# Danio rerio synj1, Synaptojanin-1 [A0A8M2B1N6]

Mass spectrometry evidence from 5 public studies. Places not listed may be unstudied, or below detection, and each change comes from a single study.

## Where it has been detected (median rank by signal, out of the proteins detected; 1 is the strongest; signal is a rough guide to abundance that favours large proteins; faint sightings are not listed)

- eye — no. 890 of 2700 (1 study)
- telencephalon — no. 480 of 700 (1 study)
- atrium — no. 2800 of 5300 (1 study)
- embryo — no. 4200 of 7700 (1 study)
- PAC2 cells — no. 4100 of 6400 (1 study)

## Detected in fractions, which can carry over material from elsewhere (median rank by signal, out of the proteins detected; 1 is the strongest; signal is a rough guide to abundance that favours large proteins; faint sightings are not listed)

- retina photoreceptors, outer segments — no. 180 of 1000 (1 study)